== DCAF6 (DDB1- and CUL4-associated factor 6), Homo sapiens ==

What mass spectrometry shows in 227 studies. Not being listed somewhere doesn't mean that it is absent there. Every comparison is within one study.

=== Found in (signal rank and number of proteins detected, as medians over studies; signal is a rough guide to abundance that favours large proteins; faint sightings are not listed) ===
cardiac organoids [#850 of 6600 (1 study)]
olfactory neuroepithelial cells [#1100 of 2900 (1 study)]
skeletal muscle [#1200 of 3100 (8 studies, middle half 1100 to 1300)]
blood [#1300 of 3400 (1 study)]
LX-2 cells [#2000 of 7300 (2 studies, 340 to 3700)]
skeletal muscle fibers [#1200 of 2300 (4 studies, 780 to 1500)]
bone marrow reticulocytes [#1000 of 1700 (1 study)]
soleus muscle [#1700 of 4700 (2 studies, 1200 to 2200)]
fibroblasts (Homo sapiens with Murine respirovirus) [#2400 of 7300 (1 study)]
NCI-H929 cells [#2900 of 8500 (1 study)]
HFFF-TERT fibroblasts (Homo sapiens with human cytomegalovirus) [#2800 of 7300 (1 study)]
heart left ventricle [#2700 of 6800 (2 studies, 1700 to 3700)]
HaCaT cells (Homo sapiens with Human alphaherpesvirus 1) [#2700 of 6600 (1 study)]
right atrium [#2400 of 5200 (2 studies, 2200 to 2600)]
OPM-2 cells [#3000 of 8100 (1 study)]
skin fibroblasts [#2800 of 6500 (2 studies, 2500 to 3000)]
MM.1S cells [#3100 of 7600 (2 studies, 2100 to 4100)]
left ventricle [#2800 of 6200 (3 studies, 2600 to 3300)]
SCC13 cells [#2400 of 4400 (1 study)]
renal proximal tubular epithelial cells [#3200 of 7500 (1 study)]
renal proximal tubular epithelial cells (Homo sapiens with BK polyomavirus) [#3200 of 7500 (1 study)]
cancer cell lines [#3200 of 7300 (1 study)]
sperm [#3100 of 6800 (2 studies, 2600 to 3600)]
prostate cancer cells [#3700 of 9600 (1 study)]
heart [#2500 of 4300 (2 studies, 2200 to 2900)]
choroid plexus organoids [#3100 of 6300 (1 study)]
fibroblasts [#3200 of 6800 (3 studies, 2400 to 4000)]
MD55A3 cells [#3500 of 7700 (1 study)]
left atrium [#2900 of 5300 (1 study)]
kidney tubular epithelial cells [#3900 of 9200 (1 study)]
LNCaP cells [#3300 of 6600 (3 studies, 3200 to 4100)]
dermal fibroblasts [#3200 of 6300 (2 studies, 2800 to 3600)]
22Rv1 cells [#3500 of 7000 (2 studies, 2900 to 4100)]
prefrontal cortex [#3900 of 8500 (1 study)]
myocardium [#3300 of 6000 (1 study)]
T47D cells [#3500 of 6900 (1 study)]
ARPE-19 cells [#3900 of 8300 (1 study)]
coronary artery smooth muscle cells [#2700 of 4000 (1 study)]
iPSC-derived microglia [#3500 of 6500 (1 study)]
ERα-CALUX cells [#3000 of 4700 (1 study)]
MDA-MB-468 cells [#4600 of 11000 (1 study)]
interventricular septum [#3300 of 5400 (1 study)]
iPSC-derived cardiomyocytes [#3600 of 6500 (1 study)]
SK-MEL-28 cells [#4700 of 11000 (1 study)]
SUM159PT cells [#3600 of 6400 (1 study)]
LP-1 cells [#4100 of 8100 (1 study)]
pericytes [#3700 of 6500 (1 study)]
BT-549 cells [#3900 of 7200 (2 studies, 3200 to 4700)]
KBM-7 cells [#4100 of 7500 (1 study)]
JJN-3 cells [#4300 of 8400 (1 study)]
lung [#4700 of 9800 (2 studies, 4100 to 5300)]
cerebral organoids [#3700 of 6100 (1 study)]
U2OS cells [#4100 of 7600 (7 studies, 3100 to 5300)]
A2780 cells [#4100 of 7600 (2 studies, 3800 to 4400)]
pericytes (Homo sapiens with Severe acute respiratory syndrome coronavirus 2) [#3800 of 6500 (1 study)]
MIA PaCa-2 cells [#4000 of 6800 (5 studies, 3500 to 4800)]
HEK293 cells [#4300 of 8200 (11 studies, middle half 3600 to 4800)]
AML cells [#3900 of 6600 (1 study)]
urothelial cells (Homo sapiens with BK polyomavirus) [#4200 of 7500 (1 study)]
pericytes (Homo sapiens with Human immunodeficiency virus 1 with Severe acute respiratory syndrome coronavirus 2) [#3900 of 6500 (1 study)]
bone marrow plasma cells [#3700 of 5900 (1 study)]
urothelial cells [#4200 of 7500 (1 study)]
1BR3-hTERT cells [#4100 of 7400 (1 study)]
IMR-90 cells [#4200 of 7500 (1 study)]
HPAC cells [#3800 of 6100 (1 study)]
LS180 cells [#5100 of 11000 (1 study)]
MDA-MB-231 cells [#4100 of 7000 (9 studies, middle half 3200 to 4600)]
D283 Med cells [#4800 of 9600 (1 study)]
MRC-5 cells (Homo sapiens with Simian adenovirus Y25 with Severe acute respiratory syndrome coronavirus 2) [#3800 of 5900 (1 study)]
cultured breast cell line [#4100 of 6900 (1 study)]
A375 cells [#4600 of 8600 (2 studies, 3800 to 5400)]
valve interstitial cells [#4300 of 7600 (1 study)]
PSN1 cells [#4700 of 8900 (1 study)]
1321N1 cells [#5200 of 11000 (1 study)]
MRC-5 cells [#3900 of 5900 (1 study)]
K562 cells [#4300 of 7300 (9 studies, middle half 3800 to 4400)]
MCF10A cells [#4300 of 7200 (3 studies, 4100 to 4800)]
HT-1080 cells [#4600 of 8500 (2 studies, 4100 to 5200)]
SCaBER cells [#3700 of 5400 (1 study)]
testis [#3800 of 5700 (1 study)]
Caco-2 cells (Homo sapiens with Severe acute respiratory syndrome coronavirus 2) [#3700 of 5200 (1 study)]
fibroblasts (Homo sapiens with Human betaherpesvirus 5) [#4200 of 6900 (1 study)]
Huh7 cells [#5000 of 9500 (2 studies, 4800 to 5200)]
lymphoma cell lines [#4900 of 9100 (1 study)]
BLM cells [#4500 of 7700 (1 study)]
HFFF-TERT fibroblasts (Homo sapiens with Human betaherpesvirus 5) [#4300 of 7000 (2 studies, 4100 to 4500)]
Flp-In T-REx 293 cells [#4700 of 8300 (1 study)]
NCI-H1975 cells [#4600 of 7900 (1 study)]
HEL92.1.7 cells [#3900 of 5800 (1 study)]
RC-K8 cells [#4600 of 7800 (1 study)]
Calu-3 cells (Homo sapiens with Severe acute respiratory syndrome coronavirus 2) [#4500 of 7500 (2 studies, 4100 to 4900)]
RCC4 cells [#4100 of 6300 (1 study)]
BT-20 cells [#4700 of 8100 (1 study)]
NB1 cells [#4800 of 8300 (2 studies, 4100 to 5500)]
SH-SY5Y cells [#5000 of 8900 (2 studies, 4300 to 5700)]
H460 cells [#4300 of 6500 (1 study)]
glioblastoma cells [#5000 of 8700 (2 studies, 3800 to 6100)]
A431 cells [#4800 of 8000 (2 studies, 4200 to 5300)]
A549 cells (Homo sapiens with Simian adenovirus Y25 with Severe acute respiratory syndrome coronavirus 2) [#4300 of 6400 (1 study)]
LPS141 cells [#4400 of 6600 (1 study)]
HCT116 cells [#4800 of 7800 (7 studies, 3700 to 5600)]
THP-1 macrophages (Homo sapiens with Vaccinia virus) [#4600 of 7200 (1 study)]
Calu-3 cells [#4700 of 7400 (2 studies, 4200 to 5100)]
PC-3 cells [#4700 of 7500 (4 studies, 3800 to 5200)]
thoracic aorta [#4500 of 6800 (1 study)]
prostate cancer organoids [#4600 of 7100 (1 study)]
hepatic stellate cells [#4400 of 6400 (1 study)]
Merkel cell carcinoma xenograft tumor (Homo sapiens with Mus musculus) [#5700 of 11000 (1 study)]
articular chondrocytes [#4700 of 7200 (1 study)]
PANC-1 cells [#5100 of 8600 (1 study)]
Jurkat cells [#4800 of 7600 (2 studies, 4500 to 5200)]
THP-1 macrophages [#4700 of 7100 (1 study)]
HEK293T cells [#4900 of 7700 (8 studies, middle half 4100 to 5200)]
SK-MEL-2 cells [#4600 of 6600 (1 study)]
OECM-1 cells [#4600 of 6700 (1 study)]
A549 cells (Homo sapiens with Influenza A virus) [#5300 of 8800 (2 studies, 5100 to 5500)]
NALM-6 cells [#5100 of 8100 (1 study)]
Ramos cells [#4700 of 6800 (1 study)]
MFM223 and MDA-MB-231 cells [#4800 of 6900 (1 study)]
mesangial cells [#4800 of 6800 (1 study)]
HAP1 cells [#5500 of 9000 (2 studies, 5200 to 5800)]
cultured cancer cells [#5300 of 8300 (1 study)]
DAOY cells [#4900 of 7000 (1 study)]
T-REx-293 cells [#5500 of 8900 (1 study)]
A549 cells [#5200 of 8000 (6 studies, 4200 to 6300)]
HepG2 cells [#5300 of 8200 (3 studies, 5100 to 5600)]
NCI-H2030 cells [#5200 of 7900 (1 study)]
A-498 cells [#5100 of 7400 (1 study)]
foreskin fibroblasts [#5500 of 8800 (1 study)]
OV81.2 cells [#5000 of 7200 (1 study)]
LM2 cells [#5100 of 7400 (1 study)]
SEM cells [#5400 of 8100 (1 study)]
HaCaT cells [#5500 of 8400 (3 studies, 2700 to 5600)]
SW620 cells [#5500 of 7900 (1 study)]
aortic endothelial cells [#5700 of 8600 (1 study)]
HMC3 cells [#5600 of 8200 (1 study)]
OCI-Ly1 cells [#5500 of 7900 (1 study)]
lung endothelial cells [#5800 of 8500 (1 study)]
HEK293 Flp-In cells [#5800 of 8400 (1 study)]
DLD-1 cells [#6100 of 9300 (2 studies, 5900 to 6300)]
liver endothelial cells [#5800 of 8400 (1 study)]
brain endothelial cells [#5900 of 8500 (1 study)]
iPSC-derived macrophages [#6200 of 9100 (1 study)]
HT-29 cells [#6300 of 9400 (2 studies, 6000 to 6600)]

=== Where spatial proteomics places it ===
cytosol (UniProt gives nucleus) [U2OS cells, HEK293 cells, SGBS preadipocytes]
nucleosol [HCC827 cells, NCI-H322 cells]

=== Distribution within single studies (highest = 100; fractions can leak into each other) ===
U2OS cells 100, RPE1 cells 68, HEK293T cells 64, HCT116 cells 55

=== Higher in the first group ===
gefitinib (48 h) vs untreated, both with control siRNA — human A431 epidermoid carcinoma cells — 1.3x (n=3)
cortical organoids (IDMA medium) vs undifferentiated iPSCs — 10-week cortical organoids differentiated from human induced pluripotent stem cells vs human induced pluripotent stem cells (UCLiOO017-A-1 line) — quantified only in IDMA organoid (n=3)
Torin vs DMSO — cultured human cells (FamC set) — 1.3x (n=4)
FBL knockdown vs scrambled control, 96 h — cultured human cells — 1.3x (n=3)
follistatin vs untreated — human embryonic stem cell-derived skeletal muscle myotubes (GENEA016 line) differentiated in culture — 1.6x (n=3)
day 2 vs day 0 of neuronal differentiation — H9 human embryonic stem cells differentiating into induced neurons by NGN2 induction — 1.4x (n=2)
day 4 vs day 0 of neuronal differentiation — H9 human embryonic stem cells differentiating into induced neurons by NGN2 induction — 2x (n=2)
day 6 vs day 0 of neuronal differentiation — H9 human embryonic stem cells differentiating into induced neurons by NGN2 induction — 2.2x (n=2)
day 8 vs day 0 of neuronal differentiation — H9 human embryonic stem cells differentiating into induced neurons by NGN2 induction — 2.5x (n=2); this study has 2 more such comparisons
day 17 of differentiation vs day 0 — human induced pluripotent stem cells differentiated into keratinocytes in culture — 4x (n=5)
day 3 of neuronal differentiation vs undifferentiated iPSCs — human KOLF2.1J iPSCs differentiated into neurons in culture — 1.9x (n=5)
day 11 of differentiation vs day 0 iPSCs — human Ff-I01 iPSCs differentiated into hepatocyte-like cells in 2D culture — 2.1x (n=3)
day 13 of differentiation vs day 0 iPSCs — human Ff-I01 iPSCs differentiated into hepatocyte-like cells in 2D culture — 2.7x (n=3)
day 21 of differentiation vs day 0 iPSCs — human Ff-I01 iPSCs differentiated into hepatocyte-like cells in 2D culture — 2.6x (n=3)
differentiation day 3 (72 h) vs proliferating myoblasts (day -1) — immortalized human KM155C25 skeletal muscle satellite cells — 1.4x (n=3)
differentiation day 4 (96 h) vs proliferating myoblasts (day -1) — immortalized human KM155C25 skeletal muscle satellite cells — 1.5x (n=3)
radioresistant vs parental (radiosensitive) — human MDA-MB-231 triple-negative breast cancer cells — 1.6x (n=3)
pomalidomide (24 h) vs DMSO — human MM.1S multiple myeloma cells — 1.3x (n=2)
YKL-06-102 (24 h) vs DMSO — human MM.1S multiple myeloma cells — 1.4x (n=2)
day 10 vs day 1 of differentiation, without IGF1 — primary human myotubes differentiated in culture from skeletal muscle myoblasts in serum-free medium — 2.1x (n=4)
day 10 vs day 1 of differentiation, with IGF1 — primary human myotubes differentiated in culture from skeletal muscle myoblasts in serum-free medium — 2.9x (n=4)
2% DMSO vs N2B27 medium without DMSO — human naive pluripotent stem cells differentiated in 2D culture toward trophectoderm — 2x
TBXT-inhibiting DARPin D4 vs control DARPin E3_5, both with non-targeting sgRNA — human UM-Chor1 chordoma cells expressing Cas9 — 1.7x (n=3)

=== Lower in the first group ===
CR-1-31-B (10 nM, 36 h) vs DMSO — human A375 melanoma cells — 1.7x (n=4)
BRAF-inhibitor-resistant A375R vs parental A375, both DMSO-treated — BRAF-inhibitor-resistant human A375R melanoma cells selected with PLX4032 vs human A375 melanoma cells — 1.7x (n=4)
osteogenic induction for 14 days vs growth medium (day 0), mock control cells — human ASC/TERT1 adipose-derived mesenchymal stem cells carrying an empty vector — 1.5x (n=3)
DZNep vs vehicle, mock-infected — primary normal human bronchial epithelial cells (NHBE) grown in culture — 1.6x (n=6)
alpha variant SARS-CoV-2 (7 days) vs not infected — human Calu-3 lung adenocarcinoma cells — 1.4x (n=3)
covalent PIN1 inhibitor CL41 vs DMSO — cultured human cells — 1.3x (n=2)
doxycycline-induced EWSR1-ERG knockdown vs untreated — human EW-3 Ewing sarcoma cells with doxycycline-inducible EWSR1-ERG shRNA — 1.7x (n=3)
HSV-1 infection 36 h vs 0 h — human gingival fibroblasts cultured in vitro — 1.7x (n=3)
HSV-1 infection 48 h vs 0 h — human gingival fibroblasts cultured in vitro — 2.2x (n=3)
HSV-1 infection 72 h vs 0 h — human gingival fibroblasts cultured in vitro — 2.1x (n=3)
YRDC knockdown vs control knockdown, both in high threonine medium — human GSC456 glioblastoma stem cells — 1.4x (n=4)
doxycycline-induced SPG7 E409Q vs uninduced (DMSO) — human HEK cells with inducible His-tagged SPG7 — 1.5x (n=5)
FOXRED1 knockout vs wild type — human HEK293T cells — 1.6x (n=3)
narciclasine (24 h) vs DMSO — human HMC3 microglial cells — 2.9x (n=3)
Torin2 (24 h) vs DMSO — human HMC3 microglial cells — 1.8x (n=3)
ATG12 knockout vs wild type — day-12 induced neurons derived from human H9 embryonic stem cells — 1.4x (n=3)
iPSC 201B7 vs parental dermal fibroblasts — human induced pluripotent stem cells 201B7 vs human dermal fibroblasts HDF1388 in culture — quantified only in Fibroblasts (n=3)
TR-57 (150 nM, 48 h) vs DMSO vehicle — human MDA-MB-231 triple-negative breast cancer cells — 2.1x (n=11)
IFN-γ (48 h) vs no IFN-γ, both with negative control siRNA — human NCI-H1944 lung adenocarcinoma cells — 1.4x (n=3)
DOT1L inhibitor plus EZH2 inhibitor vs DMSO — human OCI-Ly8 diffuse large B cell lymphoma cells — 3.8x (n=4)
10 µM TBBPA vs DMSO (8 days) — in vitro differentiated human SGBS adipocytes — 3.6x (n=4)
10 µM TCBPA vs DMSO (8 days) — in vitro differentiated human SGBS adipocytes — 3.3x (n=4)
DOT1L inhibitor plus EZH2 inhibitor vs DMSO — human SU-DHL-6 diffuse large B cell lymphoma cells — 3x (n=4)

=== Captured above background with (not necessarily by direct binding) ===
PIH1D1 BioID vs EGFP BioID, starvation — streptavidin pull-downs of BioID-labelled proteins from human Flp-In T-REx 293 cells — quantified only in PIH1D1 starved (n=3)

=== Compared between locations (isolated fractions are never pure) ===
HLE cells vs PH5CH hepatocytes — Homo sapiens — 3.5x higher (n=3)

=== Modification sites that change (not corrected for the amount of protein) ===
S336 phosphorylation (Q58WW2): HBSS starvation (1 h) vs fed DMEM — human A549 cells — 1.8x higher (n=6)
S336 phosphorylation (Q58WW2): SARS-CoV-2 infection (24 h) vs mock — human A549-ACE2 cells — 2x higher (n=3)
S336 phosphorylation (Q58WW2): 10% serum (10 min) vs untreated — human BT-474 cells — 1.6x higher (n=4)
S336 phosphorylation (Q58WW2): 10% serum (10 min) vs untreated — human cardiac myocytes (HCM) in culture — 2.2x higher (n=4)
S336 phosphorylation (Q58WW2): 10% serum (10 min) vs untreated — human DLD-1 cells — 1.7x higher (n=4)
S336 phosphorylation (Q58WW2): orthochromatic stage vs polychromatophilic stage — FACS-sorted erythroid cells from in vitro differentiation of human CD34+ hematopoietic stem and progenitor cells — 1.8x higher (n=4)
S336 phosphorylation (Q58WW2): monkeypox virus infection (24 h) vs mock — human foreskin fibroblast HFF-1 cells — 2.7x higher (n=5)
S657 phosphorylation (Q58WW2): kinase-dead DYRK1A(K188R)-SFB vs wild-type DYRK1A-SFB overexpression — human RPE-1 retinal pigment epithelial cells — 1.4x lower (n=4)
S657 phosphorylation (Q58WW2): 2 µM rosiglitazone vs solvent control — differentiated human SGBS adipocytes at day 12 — 6x higher (n=4)
S847 and/or S850 phosphorylation (Q58WW2): 10 µM ALGERNON (72 h) vs untreated — human U251 glioblastoma cells — 1.6x lower (n=4)
S850 phosphorylation (Q58WW2): MRTX1257 (24 h) vs DMSO — human MIA PaCa-2 pancreatic cancer cells — 1.7x higher (n=4)
T654 phosphorylation (Q58WW2): kinase-dead DYRK1A(K188R)-SFB vs wild-type DYRK1A-SFB overexpression — human RPE-1 retinal pigment epithelial cells — 1.4x lower (n=4)
T654 phosphorylation (Q58WW2): 2 µM rosiglitazone vs solvent control — differentiated human SGBS adipocytes at day 12 — 6.1x higher (n=4)
T654 and/or S657 phosphorylation (Q58WW2): cisplatin for 24 h vs untreated, V5 control cells — human OVCAR5 ovarian cancer cells — 1.9x higher (n=4)
T654 and/or S657 phosphorylation (Q58WW2): cisplatin for 24 h vs untreated, V5-CT45 cells — human OVCAR5 ovarian cancer cells — 3.2x higher (n=4)
T654 and/or S657 phosphorylation (Q58WW2): 10 µM ALGERNON (72 h) vs untreated — human U251 glioblastoma cells — 1.7x lower (n=4)